## PIP2-3 (Aquaporin PIP2-3) in Arabidopsis thaliana

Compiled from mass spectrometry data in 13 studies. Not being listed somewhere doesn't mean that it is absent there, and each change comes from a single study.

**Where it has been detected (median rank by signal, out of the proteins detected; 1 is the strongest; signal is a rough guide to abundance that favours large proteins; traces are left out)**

root; no. 2300 of 6600 (5 studies, 850 to 4800)
shoot; no. 2000 of 4400 (3 studies, 1200 to 3100)
whole plant; no. 2600 of 5600 (2 studies, 2000 to 3200)
seedling; no. 2600 of 5200 (4 studies, 2000 to 4200)

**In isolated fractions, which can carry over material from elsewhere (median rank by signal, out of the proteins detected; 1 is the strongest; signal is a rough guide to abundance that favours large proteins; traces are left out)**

root, plasma membrane; no. 590 of 4800 (1 study)

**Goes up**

10 mM KNO3 vs 1 mM KNO3, in Col-0 wild type — roots of 11-day-old Arabidopsis thaliana seedlings — 4.9-fold (n=4)

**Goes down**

proUBQ10::sfGFP-MfnG (OMY-producing) vs wild type — roots of 14-day-old Arabidopsis thaliana seedlings grown on MS Gelzan plates — 1.8-fold (n=3)
72 h white light vs 0 h (etiolated) — whole seedlings of Arabidopsis thaliana Col-0 grown 3 days in the dark — 1.7-fold (n=3)
96 h white light vs 0 h (etiolated) — whole seedlings of Arabidopsis thaliana Col-0 grown 3 days in the dark — 1.9-fold (n=3)
nitrogen starvation vs control with nitrogen — Arabidopsis thaliana Col-0 plants — 5-fold (n=4)
carbon starvation vs control with carbon, in atg5 knockout — Arabidopsis thaliana plants — 2.1-fold (n=4)
nitrogen starvation vs control with nitrogen, in atg5 knockout — Arabidopsis thaliana plants — 8-fold (n=4)
nitrogen starvation vs control with nitrogen, in atg7 knockout — Arabidopsis thaliana plants — 7.3-fold (n=4); this study has 2 more such comparisons

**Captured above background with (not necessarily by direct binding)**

CASP1-TurboID vs cytosolic TurboID — streptavidin pull-downs from roots of Arabidopsis thaliana seedlings fed biotin — quantified only in CASP1-TurboID (n=3)
TurboID-YFP-LTI6b pull-down vs no-bait background control, in cesa3je5 — streptavidin pull-downs from 5-day-old Arabidopsis thaliana whole seedlings — quantified only in je5 LTI6b bait (n=3)
TurboID-YFP-LTI6b pull-down vs untagged rhm1-1 background — streptavidin pull-downs from biotin-treated rhm1-1 mutant seedlings expressing TurboID-YFP-LTI6b vs streptavidin pull-downs from biotin-treated rhm1-1 mutant seedlings without TurboID construct — quantified only in LTI6b in rhm1-1 (n=3)